## TPP2 Tripeptidyl-peptidase 2, Bos taurus [A5PK39]

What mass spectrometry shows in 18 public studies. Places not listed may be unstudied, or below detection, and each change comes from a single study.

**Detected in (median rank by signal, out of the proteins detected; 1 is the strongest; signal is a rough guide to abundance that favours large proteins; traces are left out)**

granulosa cells  rank 680 of 4100 (1 study)
rumen epithelium  rank 710 of 3000 (1 study)
submandibular gland  rank 740 of 3100 (1 study)
MDBK cells  rank 760 of 3100 (1 study)
MDBK cells (Bos taurus with Caprine alphaherpesvirus 1)  rank 800 of 3100 (1 study)
sperm  rank 640 of 1700 (3 studies, 620 to 780)
testis  rank 1100 of 4400 (1 study)
arcuate nucleus  rank 1100 of 4300 (1 study)
myoblasts  rank 1200 of 4800 (1 study)
endometrial epithelial cells  rank 730 of 1700 (1 study)
liver  rank 490 of 720 (1 study)
8-12 cell embryo  rank 760 of 1600 (1 study)
peripheral blood lymphocytes  rank 870 of 1900 (1 study)
4-6 cell embryo  rank 1000 of 1600 (1 study)
kidney  rank 1900 of 5200 (1 study)
anterior pituitary  rank 1700 of 3800 (1 study)

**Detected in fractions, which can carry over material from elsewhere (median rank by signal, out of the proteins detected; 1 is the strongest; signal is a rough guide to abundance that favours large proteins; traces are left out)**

BL20 cells, extracellular vesicles (Bos taurus with Theileria annulata)  rank 35 of 810 (1 study)
seminal plasma, extracellular vesicles  rank 120 of 1800 (1 study)

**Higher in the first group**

heat inactivation after EV depletion vs heat inactivation before EV depletion [small extracellular vesicles isolated by ultracentrifugation from foetal bovine serum]: 2.3x (n=3)